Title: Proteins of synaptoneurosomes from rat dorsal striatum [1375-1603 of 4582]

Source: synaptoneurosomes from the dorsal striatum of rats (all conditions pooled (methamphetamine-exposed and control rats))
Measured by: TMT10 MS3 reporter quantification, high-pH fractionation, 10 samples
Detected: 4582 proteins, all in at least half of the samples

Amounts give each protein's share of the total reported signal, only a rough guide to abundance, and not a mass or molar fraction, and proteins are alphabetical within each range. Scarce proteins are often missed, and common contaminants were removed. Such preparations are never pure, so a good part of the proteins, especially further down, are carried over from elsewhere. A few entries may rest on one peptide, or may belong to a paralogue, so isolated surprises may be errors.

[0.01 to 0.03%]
AABR07018058.1 (Nuclear transport factor 2); Abraxas2 (Abraxas 2, BRISC complex subunit); Acad8 (Acyl-CoA dehydrogenase family, member 8); Acadm (Medium-chain specific acyl-CoA dehydrogenase, mitochondrial): annotated in: mitochondrion; Acsf3 (Acyl-CoA synthetase family member 3); Actr1b (Actin related protein 1B); Acy1a (Aminoacylase-1A): annotated in: cytoplasm; Adgrl1 (Adhesion G protein-coupled receptor L1): annotated in: cell membrane and cell projection; Adgrl3 (Adhesion G protein-coupled receptor L3): annotated in: cell membrane and postsynaptic cell membrane; Adora2a (Adenosine receptor A2a): annotated in: cell membrane; Agl (Glycogen debranching enzyme); Agpat5 (1-acylglycerol-3-phosphate O-acyltransferase 5); Ahsa1 (Activator of Hsp90 ATPase activity 1); Aifm3 (Apoptosis inducing factor, mitochondria associated 3); Anapc4 (Anaphase-promoting complex subunit 4); Ankrd63 (Ankyrin repeat domain 63).
Anxa4 (Annexin A4): annotated in: zymogen granule membrane; Arf6 (ADP-ribosylation factor 6): annotated in: cytoplasm and cytosol; Arfip2 (Arfaptin-2): annotated in: Golgi; Arl3 (ADP-ribosylation factor-like protein 3): annotated in: Golgi and cytoplasm; Arl6ip1 (ADP-ribosylation factor like GTPase 6 interacting protein 1); Arpin (Arpin); Arpp19 (cAMP-regulated phosphoprotein 19): annotated in: cytoplasm; Arpp21 (cAMP regulated phosphoprotein 21); Ass1 (Argininosuccinate synthase): annotated in: cytoplasm and cytosol; Atg13 (Autophagy related 13); Atic (Bifunctional purine biosynthesis protein ATIC): annotated in: cytoplasm and cytosol; Atp5mf (ATP synthase F(0) complex subunit f, mitochondrial): annotated in: mitochondrion; Atrn (Attractin): annotated in: cell membrane and secreted; Bckdk (Branched-chain alpha-ketoacid dehydrogenase kinase): annotated in: mitochondrion; Bcs1l (Mitochondrial chaperone BCS1); Blvra (Biliverdin reductase A): annotated in: cytoplasm and cytosol.
Bmerb1 (bMERB domain-containing protein 1); Bnip1 (Vesicle transport protein SEC20): annotated in: endoplasmic reticulum and mitochondrion; Bola2-ps1 (BolA family member 2, pseudogene 1); C1qbp (Complement component 1 Q subcomponent-binding protein, mitochondrial): annotated in: mitochondrion and nucleus; Cacybp (Calcyclin-binding protein): annotated in: nucleus and cytoplasm; Cald1 (Non-muscle caldesmon): annotated in: cytoplasm and cytoskeleton; Camkk2 (Calcium/calmodulin-dependent protein kinase kinase 2): annotated in: nucleus and cytoplasm; Caprin1 (Caprin-1): annotated in: cytoplasm and cytoplasmic ribonucleoprotein granule; Ccdc28a (Coiled-coil domain containing 28A); Cd99l2 (CD99 antigen-like protein 2): annotated in: cell membrane and cell junction; Cdc42ep4 (CDC42 effector protein 4); Cdh10 (Cadherin 10); Cdh13 (Cadherin 13); Cdh9 (Cadherin 9); Cdipt (CDP-diacylglycerol--inositol 3-phosphatidyltransferase): annotated in: endoplasmic reticulum and cell membrane; Chrm1 (Muscarinic acetylcholine receptor M1): annotated in: cell membrane and postsynaptic cell membrane.
Ckap5 (Cytoskeleton associated protein 5); Cldnd1 (Claudin domain containing 1); Cops7a (COP9 signalosome subunit 7A); Coq8a (Atypical kinase COQ8A, mitochondrial): annotated in: mitochondrion; Cpne8 (Copine 8); Cpox (Oxygen-dependent coproporphyrinogen-III oxidase, mitochondrial): annotated in: mitochondrion; Crtac1 (Cartilage acidic protein 1); Csnk1a1 (Casein kinase I isoform alpha): annotated in: cytoplasm and cytoskeleton; Cyb5r1 (NADH-cytochrome b5 reductase 1): annotated in: membrane; Cyth1 (Cytohesin-1): annotated in: cell membrane and cytoplasm; Dbt (Dihydrolipoamide acetyltransferase component of pyruvate dehydrogenase complex); Dclk2 (Serine/threonine-protein kinase DCLK2): annotated in: cytoplasm and cytoskeleton; Dctn3l1 (Dynactin 3-like 1); Ddx6 (DEAD-box helicase 6); Decr1 (2,4-dienoyl-CoA reductase [(3E)-enoyl-CoA-producing], mitochondrial): annotated in: mitochondrion; Dgkb (Diacylglycerol kinase beta): annotated in: postsynaptic cell membrane and cell membrane.
Dgkh (Diacylglycerol kinase); Diaph1 (Protein diaphanous homolog 1): annotated in: cell membrane and cell projection; Dync1i1 (Cytoplasmic dynein 1 intermediate chain 1): annotated in: cytoplasm and chromosome; Echs1 (Enoyl-CoA hydratase, mitochondrial): annotated in: mitochondrion; Eci2 (Enoyl-CoA delta isomerase 2): annotated in: peroxisome and mitochondrion; Ednrb (Endothelin receptor type B): annotated in: cell membrane; Efhd1 (EF-hand domain family, member D1); Eif1 (Eukaryotic translation initiation factor 1); Eif1a (Eukaryotic translation initiation factor 1A): annotated in: cytoplasm; Eif3k (Eukaryotic translation initiation factor 3 subunit K); ENSRNOG00000062895 (60S ribosomal protein L13); ENSRNOG00000064457 (Cytochrome c oxidase assembly factor 5); Entpd3 (Ectonucleoside triphosphate diphosphohydrolase 3); Exog (Exo/endonuclease G); Fam162a (Protein FAM162A): annotated in: mitochondrion; Fam177a1 (Family with sequence similarity 177, member A1).
Fam185a (Family with sequence similarity 185, member A); Fam91a1 (Fam91a1 protein); Fbxo41 (F-box protein 41); Fibp (FGF1 intracellular binding protein); Flrt1 (Fibronectin leucine rich transmembrane protein 1); Fth1-ps5 (Ferritin); Gabbr2 (Gamma-aminobutyric acid type B receptor subunit 2): annotated in: cell membrane and postsynaptic cell membrane; Gabrb2 (Gamma-aminobutyric acid receptor subunit beta-2): annotated in: postsynaptic cell membrane and cell membrane; Gabrd (Gamma-aminobutyric acid receptor subunit delta): annotated in: cell membrane; Glod4 (Glyoxalase domain-containing protein 4): annotated in: mitochondrion; Gpr37l1 (G-protein coupled receptor 37-like 1): annotated in: cell membrane and cell projection; Grid1 (Glutamate receptor ionotropic, delta-1): annotated in: postsynaptic cell membrane; Grid2 (Glutamate receptor ionotropic, delta-2): annotated in: postsynaptic cell membrane; Grk6 (G protein-coupled receptor kinase 6): annotated in: membrane; Gstt2 (Glutathione S-transferase theta-2): annotated in: cytoplasm and cytosol; Gstz1 (Maleylacetoacetate isomerase): annotated in: cytoplasm.
Guk1 (guanylate kinase); Hars1 (Histidine--tRNA ligase, cytoplasmic); Hgs (Hepatocyte growth factor-regulated tyrosine kinase substrate): annotated in: cytoplasm and early endosome membrane; Hmgcs1 (Hydroxymethylglutaryl-CoA synthase, cytoplasmic): annotated in: cytoplasm; Hspa1a (Heat shock 70 kDa protein 1A): annotated in: cytoplasm and nucleus; Hspbp1 (Hsp70-binding protein 1); Idh1 (Isocitrate dehydrogenase [NADP] cytoplasmic): annotated in: cytoplasm and cytosol; Inpp5a (Inositol polyphosphate-5-phosphatase A): annotated in: cell membrane and cell projection; Ipo9 (Importin 9); Iqsec2 (IQ motif and Sec7 domain ArfGEF 2); Itgb8 (Integrin beta); Itpa (Inosine triphosphate pyrophosphatase): annotated in: cytoplasm; Jup (Junction plakoglobin): annotated in: cell junction and adherens junction; Kif5b (Kinesin-1 heavy chain): annotated in: cytoplasm and cytoskeleton; Lactb (Lactamase, beta); Llgl1 (Lethal(2) giant larvae protein homolog 1): annotated in: early endosome membrane and Golgi.
Lrtm2 (Leucine-rich repeats and transmembrane domains 2); Lsm2 (LSM2 homolog, U6 small nuclear RNA and mRNA degradation associated); Map4 (Microtubule-associated protein 4): annotated in: cytoplasm and cytoskeleton; Mat2a (S-adenosylmethionine synthase isoform type-2); Mdga2 (MAM domain-containing glycosylphosphatidylinositol anchor protein 2): annotated in: cell membrane; Mfsd6 (Major facilitator superfamily domain containing 6); Micu3 (Calcium uptake protein 3, mitochondrial): annotated in: mitochondrion; Mif (Macrophage migration inhibitory factor): annotated in: secreted and cytoplasm; Mras (Ras-related protein M-Ras): annotated in: cell membrane; Mrpl14 (Large ribosomal subunit protein uL14m): annotated in: mitochondrion; Mrps27 (Mitochondrial ribosomal protein S27); Mt-cyb (Cytochrome b): annotated in: mitochondrion; Mtch1 (Mitochondrial carrier 1); Mthfd1 (C-1-tetrahydrofolate synthase, cytoplasmic): annotated in: cytoplasm; Myadml2 (Myeloid-associated differentiation marker-like protein 2): annotated in: membrane; Myl12b (Myosin regulatory light chain 12B).
Nadk2 (NAD kinase 2, mitochondrial): annotated in: mitochondrion; Nat8l (N-acetylaspartate synthetase): annotated in: cytoplasm and microsome membrane; Nck2 (Cytoplasmic protein); Ndufaf1 (Complex I intermediate-associated protein 30, mitochondrial); Ndufb4 (NADH dehydrogenase [ubiquinone] 1 beta subcomplex subunit 4); Nefh (Neurofilament heavy polypeptide): annotated in: cytoplasm and cytoskeleton; Nras (GTPase NRas): annotated in: cell membrane and Golgi; Nudt5 (ADP-sugar pyrophosphatase): annotated in: nucleus; Nxph1 (Neurexophilin-1): annotated in: secreted; Olfm2 (Noelin-2): annotated in: secreted and synapse; Pacs1 (Phosphofurin acidic cluster sorting protein 1): annotated in: Golgi; Pak5 (Serine/threonine-protein kinase PAK 5): annotated in: mitochondrion and cytoplasm; Pcca (Propionyl-CoA carboxylase alpha chain, mitochondrial): annotated in: mitochondrion; Pdcd6 (Programmed cell death protein 6): annotated in: endoplasmic reticulum and cytoplasmic vesicle; Penk (Proenkephalin-A): annotated in: secreted and cytoplasmic vesicle; Pick1 (PRKCA-binding protein): annotated in: cytoplasm and perinuclear region.
Pip5k1c (Phosphatidylinositol 4-phosphate 5-kinase type-1 gamma): annotated in: cell membrane and endomembrane system; Pithd1 (PITH domain containing 1); Pitpnc1 (Phosphatidylinositol transfer protein, cytoplasmic 1); Plpbp (Pyridoxal phosphate homeostasis protein); Plpp3 (Phospholipid phosphatase 3): annotated in: cell membrane and basolateral cell membrane; Plxna1 (Plexin A1); Pmpcb (Mitochondrial-processing peptidase subunit beta): annotated in: mitochondrion; Ppp1cb (Serine/threonine-protein phosphatase PP1-beta catalytic subunit): annotated in: cytoplasm and nucleus; Ppp1r1a (Protein phosphatase 1 regulatory subunit 1A); Ppp1r1b (Protein phosphatase 1 regulatory subunit 1B): annotated in: cytoplasm; Ppp3cb (Serine/threonine-protein phosphatase 2B catalytic subunit beta isoform): annotated in: cytoplasm; Praf2 (PRA1 family protein); Ptdss1 (Phosphatidylserine synthase 1): annotated in: endoplasmic reticulum; Ptgr2 (Prostaglandin reductase 2): annotated in: cytoplasm; Rab11fip2 (RAB11 family interacting protein 2); Rab30 (RAB30, member RAS oncogene family).
Rab31 (Ras-related protein Rab-31): annotated in: early endosome and Golgi; Rab4a (Ras-related protein Rab-4A): annotated in: membrane and cytoplasm; Rap1gap2 (RAP1 GTPase activating protein 2); Rasal1 (RAS protein activator like 1); Rb1cc1 (RB1-inducible coiled-coil 1); RGD1562415 (40S ribosomal protein S26); Rgs12 (Regulator of G-protein signaling 12): annotated in: nucleus and cytoplasm; Rgs8 (Regulator of G-protein signaling 8): annotated in: cell membrane and membrane; Rpl17 (Large ribosomal subunit protein uL22): annotated in: cytoplasm; Rpl18a (Large ribosomal subunit protein eL20): annotated in: cytoplasm; Rpl35 (Large ribosomal subunit protein uL29): annotated in: cytoplasm; Rpl36a (Large ribosomal subunit protein eL42): annotated in: cytoplasm; Rps3 (Small ribosomal subunit protein uS3): annotated in: cytoplasm and nucleus; Rpsa (Small ribosomal subunit protein uS2): annotated in: cell membrane and cytoplasm; Sacm1l (Phosphatidylinositol-3-phosphatase SAC1): annotated in: endoplasmic reticulum and Golgi; Scn4b (Sodium channel regulatory subunit beta-4): annotated in: cell membrane.
Scp2 (Sterol carrier protein 2): annotated in: peroxisome and cytoplasm; Sec14l2 (SEC14-like protein 2): annotated in: cytoplasm and nucleus; Sema4d (Semaphorin 4D); Sidt1 (SID1 transmembrane family member 1): annotated in: membrane; Slc12a6 (Solute carrier family 12, member 6); Slc15a2 (Solute carrier family 15 member 2): annotated in: apical cell membrane and cytoplasmic vesicle; Slc1a4 (Amino acid transporter); Slc25a46 (Mitochondrial outer membrane protein SLC25A46): annotated in: mitochondrion; Slc2a3 (Solute carrier family 2, facilitated glucose transporter member 3): annotated in: cell membrane and perikaryon; Slc30a3 (Probable proton-coupled zinc antiporter SLC30A3): annotated in: cytoplasmic vesicle and secretory vesicle; Slc30a9 (Proton-coupled zinc antiporter SLC30A9, mitochondrial); Slc6a9 (Sodium- and chloride-dependent glycine transporter 1): annotated in: cell membrane; Slc7a11 (Solute carrier family 7 member 11); Slc7a8 (Large neutral amino acids transporter small subunit 2): annotated in: cell membrane and basolateral cell membrane; Slitrk2 (SLIT and NTRK-like family, member 2); Smap1 (Small ArfGAP 1).
Smcr8 (SMCR8-C9orf72 complex subunit); Spock3 (SPARC/osteonectin, cwcv and kazal like domains proteoglycan 3); Sppl2a (Signal peptide peptidase-like 2A); Ssr3 (Translocon-associated protein subunit gamma): annotated in: endoplasmic reticulum; St13 (Hsc70-interacting protein): annotated in: cytoplasm; Stk24 (Serine/threonine-protein kinase 24): annotated in: cytoplasm and nucleus; Stk25 (Serine/threonine kinase 25); Stk38l (Serine/threonine kinase 38 like); Syncrip (Heterogeneous nuclear ribonucleoprotein Q): annotated in: nucleus and nucleoplasm; Synpr (Synaptoporin): annotated in: cytoplasmic vesicle and secretory vesicle; Tacc2 (Transforming, acidic coiled-coil containing protein 2); Tceal5 (Transcription elongation factor A like 5); Tmed8 (Transmembrane p24 trafficking protein family member 8); Tmem121b (Transmembrane protein 121B); Tmem33 (Transmembrane protein 33): annotated in: endoplasmic reticulum and melanosome; Tmub1 (Transmembrane and ubiquitin-like domain-containing protein 1): annotated in: membrane and postsynaptic cell membrane.
Tmx4 (Thioredoxin-related transmembrane protein 4); Tpt1 (Translationally-controlled tumor protein): annotated in: cytoplasm; Tsc22d4 (TSC22 domain family protein 4): annotated in: nucleus and cytoplasm; Tsn (Translin); Tspan2 (Tetraspanin-2): annotated in: membrane; Ttc1 (Tetratricopeptide repeat domain 1); Ttc19 (Tetratricopeptide repeat protein 19, mitochondrial): annotated in: mitochondrion; Txn2 (Thioredoxin, mitochondrial): annotated in: mitochondrion; Ubxn4 (UBX domain-containing protein 4): annotated in: endoplasmic reticulum and nucleus; Ugp2 (UTP--glucose-1-phosphate uridylyltransferase); Usp46 (Ubiquitin carboxyl-terminal hydrolase 46): annotated in: cytoplasm; Usp7 (Ubiquitin carboxyl-terminal hydrolase 7): annotated in: nucleus and cytoplasm; Vcam1 (Vascular cell adhesion protein 1): annotated in: cell membrane and secreted; Vps4a (Vacuolar protein sorting-associated protein 4A): annotated in: late endosome membrane and midbody; Vwa8 (von Willebrand factor A domain containing 8); Wars1 (Tryptophan--tRNA ligase, cytoplasmic): annotated in: cytoplasm.
Wasl (Actin nucleation-promoting factor WASL): annotated in: cytoplasm and cytoskeleton; Wdfy3 (WD repeat and FYVE domain containing 3); Wdr54 (WD repeat domain 54): annotated in: vesicle and cytoplasm; Zbed5 (Zinc finger, BED-type containing 5); Zmpste24 (CAAX prenyl protease).